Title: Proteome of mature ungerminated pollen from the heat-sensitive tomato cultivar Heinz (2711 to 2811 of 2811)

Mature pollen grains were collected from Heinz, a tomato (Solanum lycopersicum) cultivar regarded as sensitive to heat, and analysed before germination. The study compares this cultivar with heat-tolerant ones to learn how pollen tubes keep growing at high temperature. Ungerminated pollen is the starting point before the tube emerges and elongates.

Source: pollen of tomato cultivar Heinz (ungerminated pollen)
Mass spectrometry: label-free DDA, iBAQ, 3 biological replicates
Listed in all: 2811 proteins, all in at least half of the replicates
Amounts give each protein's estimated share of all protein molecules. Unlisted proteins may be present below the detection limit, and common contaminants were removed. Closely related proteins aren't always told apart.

id,name,organism,share (ppm),found_in
Solyc11g069950.2.1FtsHprotease,Solyc11g069950.2.1 FtsH protease,,1.7,2/3
BVC80_8199g14,Solyc07g065510.4.1 RNA recognition motif domain (AHRD V3.3 *-* A0A200QK79_9MAGN),Macleaya cordata,1.7,2/3
Solyc02g078220.1.1DUF29.1,Solyc02g078220.1.1 DUF29.1,,1.6,2/3
LOC108994775,Solyc01g065720.4.1 Phospholipase (AHRD V3.3 *** A0A2I4F1X9_9ROSI),Juglans regia,1.6,3/3
CQW23_26722,Solyc04g049770.4.1 Regulator of nonsense transcripts UPF2 (AHRD V3.3 *** A0A2G2VPN6_CAPBA),Capsicum baccatum,1.6,2/3
Solyc02g088000.3.1Starchsynthase,"Solyc02g088000.3.1 Starch synthase, chloroplastic/amyloplastic (AHRD V3.3 *** K4BBV6_SOLLC)",,1.6,2/3
Solyc12g056040.1.1endochitinaseA-like(AH,Solyc12g056040.1.1 endochitinase A-like (AHRD V3.3 *** XP_010314523.1),,1.6,2/3
Q2QX49,"Solyc12g032950.3.1 CBS domain-containing protein, putative, expressed (AHRD V3.3 *** Q2QX49_ORYSJ)",Oryza sativa,1.6,2/3
Os01g0514300,Solyc02g086330.5.1 HEAT repeat-containing protein-like (AHRD V3.11 *** tr,Oryza sativa,1.6,2/3
CEY00_Acc12919,Solyc07g017430.3.1 Phosphoinositide phosphatase (AHRD V3.3 *** A0A2R6QUK5_ACTCH),Actinidia chinensis,1.6,2/3
LOC108990927,Solyc07g007890.3.1 CCR4-NOT transcription complex subunit 10-like (AHRD V3.3 *** A0A2I4EMI0_9ROSI),Juglans regia,1.6,2/3
CFOL_v3_27618,Solyc06g083710.3.1 DENN domain-containing protein (AHRD V3.3 *** A0A1Q3CVA6_CEPFO),Cephalotus follicularis,1.6,2/3
LOC109000362,Solyc09g066140.3.1 myosin-binding protein 1-like (AHRD V3.3 *-* A0A2I4FM60_9ROSI),Juglans regia,1.6,2/3
ATEH2,Solyc02g038812.1.1 Calcium-binding EF hand family protein (AHRD V3.3 *** A0A1P8APZ6_ARATH),Arabidopsis thaliana,1.5,2/3
Solyc03g119650.3.1DENNdomainandWDrepeat-,Solyc03g119650.3.1 DENN domain and WD repeat-containing protein SC.1,,1.5,2/3
Solyc01g067550.3.1Zincfingertranscriptio,Solyc01g067550.3.1 Zinc finger transcription factor 8,,1.5,2/3
A0A2G3BW62,Solyc01g111870.3.1 Serine/threonine-protein kinase ATR (AHRD V3.3 *** A0A2G3BW62_CAPCH),,1.5,3/3
CQW23_21812,Solyc09g005120.3.1 DnaJ protein ERDJ3A (AHRD V3.3 *** A0A2G2VZ69_CAPBA),Capsicum baccatum,1.5,2/3
F4IJE1,Solyc01g108940.3.1 Phox domain-containing protein (AHRD V3.11 *** tr,Arabidopsis thaliana,1.5,2/3
T459_27142,Solyc05g012260.3.1 Purple acid phosphatase (AHRD V3.3 *** A0A1U8EXF4_CAPAN),Capsicum annuum,1.4,2/3
A0A2I4EM28,Solyc01g091090.5.1 tubulin-folding cofactor D (AHRD V3.11 *** tr,Juglans regia,1.4,2/3
MA16_Dca001083,Solyc07g007210.3.1 Elongation factor 2 (AHRD V3.3 *** A0A2I0WLE3_9ASPA),Dendrobium catenatum,1.4,2/3
Solyc09g005910.4.1Phosphatidatephosphata,Solyc09g005910.4.1 Phosphatidate phosphatase PA.1,,1.4,2/3
Solyc05g053650.3.126Sproteasomenon-ATPas,Solyc05g053650.3.1 26S proteasome non-ATPase regulatory subunit.1,,1.4,2/3
At1g14640,Solyc02g081960.3.1 SWAP (Suppressor-of-White-APricot)/surp domain-containing protein (AHRD V3.3 *** F4HW92_ARATH),Arabidopsis thaliana,1.4,2/3
At1g48090,Solyc09g009370.4.1 Calcium-dependent lipid-binding family protein (AHRD V3.3 *-* A0A1P8AMQ8_ARATH),Arabidopsis thaliana,1.4,3/3
CQW23_16476,Solyc07g007430.3.1 S-acyltransferase (AHRD V3.3 *** A0A2G2WB21_CAPBA),Capsicum baccatum,1.3,2/3
11414583,Solyc10g085050.3.1 GDP-fucose O-fucosyltransferase-like protein (AHRD V3.3 *** G7JS84_MEDTR),Medicago truncatula,1.3,2/3
T459_15509,Solyc05g055210.4.1 Eukaryotic peptide chain release factor subunit 1 (AHRD V3.11 *** tr,Capsicum annuum,1.3,2/3
Solyc02g021620.3.1Cation-chloridecotrans,Solyc02g021620.3.1 Cation-chloride cotransporter.1,,1.3,2/3
CQW23_06986,Solyc03g095720.3.1 Transcription elongation factor TFIIS (AHRD V3.3 *** A0A2G2X4U9_CAPBA),Capsicum baccatum,1.3,2/3
CQW23_15304,Solyc06g069130.4.1 Kinesin-like protein (AHRD V3.3 *** A0A2G2WLN7_CAPBA),Capsicum baccatum,1.3,2/3
MP_TR26680_c0_g1_i1_g.78062,Solyc01g057840.3.1 Nuclear export mediator factor Nemf (AHRD V3.3 *** A0A1J3J1R1_NOCCA),Noccaea caerulescens,1.3,2/3
CQW23_15597,Solyc06g074090.3.1 7-dehydrocholesterol reductase (AHRD V3.3 *** A0A2G2WMN4_CAPBA),Capsicum baccatum,1.3,2/3
A0A2G3C566,Solyc06g005990.4.1 ATP-dependent RNA helicase SKI2 (AHRD V3.3 *** A0A2G3C566_CAPCH),,1.3,2/3
CQW23_29727,Solyc09g064440.4.1 ABC transporter C family member 13 (AHRD V3.3 *** A0A2G2VCG3_CAPBA),Capsicum baccatum,1.2,3/3
BVC80_9019g29,Solyc08g077500.4.1 Pleckstrin homology domain (AHRD V3.3 *** A0A200QQL4_9MAGN),Macleaya cordata,1.2,2/3
T459_11683,Solyc03g043660.3.1 Protease Do-like 7 (AHRD V3.3 *** A0A2G2ZMM2_CAPAN),Capsicum annuum,1.2,2/3
CFOL_v3_23050,Solyc02g071180.3.1 DUF1296 domain-containing protein (AHRD V3.3 *** A0A1Q3CH94_CEPFO),Cephalotus follicularis,1.2,2/3
A0A2G3C2F6,Solyc07g065630.4.1 E3 ubiquitin-protein ligase UPL2 (AHRD V3.3 *** A0A2G3C2F6_CAPCH),,1.2,2/3
F4K735,"Solyc01g094880.3.1 Quinoprotein amine dehydrogenase, beta chain-like RIC1-like guanyl-nucleotide exchange factor (AHRD V3.3 *** F4K735_ARATH)",Arabidopsis thaliana,1.2,2/3
T459_18483,Solyc06g083960.3.1 Myosin-5 (AHRD V3.3 *** A0A2G2ZEU6_CAPAN),Capsicum annuum,1.2,2/3
Solyc01g105560.3.1GTPcyclohydrolaseII/3,"Solyc01g105560.3.1 GTP cyclohydrolase II/3,4-dihydroxy-2-butanone 4-phosphate synthase",,1.1,2/3
T459_20639,Solyc07g063160.2.1 Cytochrome c oxidase copper chaperone (AHRD V3.3 *** A0A2G2Z528_CAPAN),Capsicum annuum,1.1,2/3
L195_g003329,Solyc11g065750.2.1 Armadillo repeat-containing protein 8-like (AHRD V3.3 *** A0A2K3NUY2_TRIPR),Trifolium pratense,1.1,2/3
CTI12_AA516560,Solyc03g115740.2.1 Galactosyl transferase GMA12/MNN10 family protein (AHRD V3.3 *** A0A2U1L978_ARTAN),Artemisia annua,1.1,2/3
Solyc02g093790.3.1alpha/beta-Hydrolasess,Solyc02g093790.3.1 alpha/beta-Hydrolases superfamily protein (AHRD V3.3 *** AT3G27320.1),,1.1,2/3
CTI12_AA405480,Solyc01g096110.3.1 Transducin family protein / WD-40 repeat family protein (AHRD V3.3 *** A0A2U1M7G0_ARTAN),Artemisia annua,1.1,2/3
BnaC03g41030D,Solyc01g107120.3.1 BnaC03g41030D protein (AHRD V3.3 *-* A0A078GC68_BRANA),Brassica napus,1,2/3
LOC109007921,Solyc03g121580.3.1 WD-40 repeat-containing protein MSI4-like (AHRD V3.3 *** A0A2I4GHJ4_9ROSI),Juglans regia,1,2/3
Solyc09g018370.4.1ARMrepeatsuperfamilypr,Solyc09g018370.4.1 ARM repeat superfamily protein (AHRD V3.3 *** AT5G27970.1),,0.98,2/3
T459_16787,Solyc06g054480.3.1 Receptor-like cytosolic serine/threonine-protein kinase RBK2 (AHRD V3.3 *** A0A2G2ZA35_CAPAN),Capsicum annuum,0.98,2/3
Solyc10g005530.3.1Nuclearcap-bindingprot,Solyc10g005530.3.1 Nuclear cap-binding protein subunit.1,,0.97,2/3
A0A2G3DAA9,Solyc02g093910.3.1 Kelch repeat-containing protein (AHRD V3.3 *** A0A2G3DAA9_CAPCH),,0.97,2/3
BVC80_1741g68,Solyc08g074500.2.1 SNF2-related (AHRD V3.3 *** A0A200QKM3_9MAGN),Macleaya cordata,0.96,2/3
CQW23_27339,Solyc11g012150.3.1 Transcription initiation factor IIF subunit alpha (AHRD V3.3 *** A0A2G2VDD5_CAPBA),Capsicum baccatum,0.94,2/3
Solyc06g064700.1.1Nucleoporinautopeptida,Solyc06g064700.1.1 Nucleoporin autopeptidase (AHRD V3.3 *-* AT1G10390.3),,0.93,2/3
GA_TR1622_c0_g1_i1_g.4989,Solyc06g036580.4.1 U4/U6 small nuclear ribonucleoprotein Prp3 (AHRD V3.3 *** A0A1J3DZH5_NOCCA),Noccaea caerulescens,0.91,2/3
CTI12_AA019040,Solyc06g011590.3.1 Major facilitator superfamily (AHRD V3.3 *** A0A2U1Q7R9_ARTAN),Artemisia annua,0.9,2/3
CK1,Solyc03g121820.3.1 Casein kinase (AHRD V3.3 *** A2I5G0_BETVU),Beta vulgaris,0.89,2/3
LOC108994898,Solyc10g005920.4.1 enhancer of mRNA-decapping protein 4-like (AHRD V3.3 *** A0A2I4F2H1_9ROSI),Juglans regia,0.89,2/3
A0A2G3CAN3,Solyc06g074700.4.1 SRSF protein kinase 2 (AHRD V3.3 *** A0A2G3CAN3_CAPCH),,0.89,2/3
A0A2I4F1S6,"Solyc01g057850.4.1 nuclear export mediator factor NEMF-like (AHRD V3.3 *** A0A2I4F1S6_9ROSI),Pfam:PF05833",,0.85,2/3
25491813,Solyc01g008320.3.1 Shoot gravitropism 2 (SGR2) protein (AHRD V3.3 *** A0A072UJS6_MEDTR),Medicago truncatula,0.84,2/3
A0A2G3DDX0,Solyc01g057900.3.1 E3 ubiquitin-protein ligase UPL6 (AHRD V3.3 *** A0A2G3DDX0_CAPCH),,0.84,2/3
LOC108996642,Solyc05g006470.4.1 Actin-related protein 2/3 complex subunit (AHRD V3.3 *** A0A2I4F971_9ROSI),Juglans regia,0.82,2/3
TOR,Solyc01g106770.4.1 Serine/threonine-protein kinase TOR (AHRD V3.3 *** A0A0K0XR78_TOBAC),Nicotiana tabacum,0.8,2/3
CQW23_30413,Solyc01g105340.4.1 Chaperone protein DnaJ (AHRD V3.3 *** A0A2G2VAL8_CAPBA),Capsicum baccatum,0.8,2/3
Solyc03g118420.4.1NF-X1-typezincfingerpr,Solyc03g118420.4.1 NF-X1-type zinc finger protein NFX.1,,0.8,2/3
BVC80_1637g3,Solyc10g047050.2.1 Dynamin (AHRD V3.3 *** A0A200Q6U4_9MAGN),Macleaya cordata,0.77,2/3
T459_22191,Solyc01g097440.3.1 Peptide-N(4)-(N-acetyl-beta-glucosaminyl)asparagine amidase (AHRD V3.3 *** A0A2G2YYU8_CAPAN),Capsicum annuum,0.77,2/3
CQW23_08279,Solyc03g113000.3.1 RINT1-like protein MAG2 (AHRD V3.3 *** A0A2G2X8L8_CAPBA),Capsicum baccatum,0.74,2/3
Solyc10g009490.2.1PAP/OA.1,Solyc10g009490.2.1 PAP/OA.1,,0.73,2/3
CTI12_AA498830,Solyc08g077440.3.1 Lon protease homolog (AHRD V3.3 *** A0A2U1LET6_ARTAN),Artemisia annua,0.67,2/3
BVC80_9051g27,Solyc03g083590.3.1 Protein kinase domain (AHRD V3.3 *** A0A200RA50_9MAGN),Macleaya cordata,0.66,2/3
Solyc04g074720.3.1FAM.1,Solyc04g074720.3.1 FAM.1,,0.64,2/3
T459_20174,Solyc07g053980.3.1 Callose synthase 12 (AHRD V3.3 *** A0A1U8HBE5_CAPAN),Capsicum annuum,0.63,2/3
Solyc07g006760.4.1MAPkinasekinasekinase4,Solyc07g006760.4.1 MAP kinase kinase kinase 43,,0.63,2/3
Solyc01g107410.3.1Pathogenesis-relatedho,Solyc01g107410.3.1 Pathogenesis-related homeodomain protein (AHRD V3.3 *-* PRH_PETCR),,0.62,2/3
T459_19298,Solyc07g008880.3.1 Pre-mRNA-processing-splicing factor 8 (AHRD V3.3 *** A0A2G2Z1B3_CAPAN),Capsicum annuum,0.62,2/3
A0A2G3BT74,Solyc01g095040.3.1 C-terminal binding protein AN (AHRD V3.3 *** A0A2G3BT74_CAPCH),,0.59,2/3
CQW23_11025,Solyc04g081280.3.1 5-3 exoribonuclease (AHRD V3.3 *** A0A2G2X1B3_CAPBA),Capsicum baccatum,0.57,2/3
A0A1J3HAZ7,"Solyc03g119280.3.1 Histidine--tRNA ligase (AHRD V3.3 *** A0A1J3HAZ7_NOCCA),Pfam:PF13393",Noccaea caerulescens,0.56,2/3
Solyc11g010610.2.1Mechanosensitiveioncha,"Solyc11g010610.2.1 Mechanosensitive ion channel protein 2, chloroplastic (AHRD V3.3 *** A0A2G3B0A1_CAPCH)",,0.55,2/3
GA_TR2324_c0_g1_i1_g.7631,Solyc08g082530.4.1 ATP-dependent zinc metalloprotease FtsH (AHRD V3.3 *** A0A1J3D189_NOCCA),Noccaea caerulescens,0.54,2/3
ISTL5,Solyc07g032230.3.1 Regulator of Vps4 activity in the MVB pathway protein (AHRD V3.3 *-* F4ITF9_ARATH),Arabidopsis thaliana,0.54,2/3
A0A2G3CX51,Solyc03g083280.4.1 Pentatricopeptide repeat-containing protein (AHRD V3.3 *** A0A2G3CX51_CAPCH),,0.52,2/3
ATG18a,Solyc07g064060.3.1 WD-40 repeat containing protein (AHRD V3.3 *** A0A0K0XR28_TOBAC),Nicotiana tabacum,0.47,2/3
Solyc02g086500.3.1ProteinRS.1,Solyc02g086500.3.1 Protein RS.1,,0.42,2/3
A0A2G3CKP2,Solyc03g032070.3.1 RuvB-like helicase (AHRD V3.3 *** A0A2G3CKP2_CAPCH),,0.41,2/3
T459_32141,Solyc01g111530.3.1 E3 ubiquitin-protein ligase UPL3 (AHRD V3.3 *** A0A1U8E9F6_CAPAN),Capsicum annuum,0.4,2/3
A0A1Z1GA65,Solyc00g500327.1.1 Protein Ycf2 (AHRD V3.3 *** A0A1Z1GA65_LITCN),Litchi chinensis,0.4,2/3
BVC80_8939g8,Solyc06g069480.3.1 Helicase (AHRD V3.3 *** A0A200R859_9MAGN),Macleaya cordata,0.31,2/3
BVC80_9025g37,Solyc04g007460.5.1 Phox/Bem1p (AHRD V3.11 *** tr,Macleaya cordata,0.31,2/3
CQW23_12317,Solyc04g007370.3.1 Chaperone protein dnaJ 16 (AHRD V3.3 *** A0A2G2WSF3_CAPBA),Capsicum baccatum,0.28,2/3
BVC80_9085g128,Solyc06g082100.4.1 Helicase (AHRD V3.3 *** A0A200PRA7_9MAGN),Macleaya cordata,0.19,2/3
CTI12_AA191890,Solyc01g068480.4.1 P-loop containing nucleoside triphosphate hydrolases superfamily protein (AHRD V3.3 *** A0A2U1P5L6_ARTAN),Artemisia annua,0.17,2/3
PKR2,Solyc08g029130.3.1 Chromatin remodeling factor (AHRD V3.3 *** A0A178UZA8_ARATH),Arabidopsis thaliana,0.15,2/3
BVC80_1651g126,Solyc11g066990.2.1 XS domain (AHRD V3.3 *-* A0A200PZP0_9MAGN),Macleaya cordata,0.15,2/3
BVC80_8903g23,Solyc01g074010.5.1 Protein kinase domain (AHRD V3.11 *** tr,Macleaya cordata,0.075,2/3
LOC109013178,Solyc03g062650.3.1 thyroid adenoma-associated protein homolog (AHRD V3.3 *** A0A2I4H3K5_9ROSI),Juglans regia,0.044,2/3